**OsJ_04198 (Fructose-1,6-bisphosphatase, cytosolic) in Oryza sativa**

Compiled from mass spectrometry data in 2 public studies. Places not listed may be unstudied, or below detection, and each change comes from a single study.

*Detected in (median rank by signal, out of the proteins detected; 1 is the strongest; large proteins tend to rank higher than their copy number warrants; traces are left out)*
• leaf | rank 1300 of 7700 (2 studies, 980 to 1700)
• seed | rank 2500 of 6000 (1 study)

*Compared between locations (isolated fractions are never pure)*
• Oryza sativa; seed vs leaf: 1.8x lower (n=3)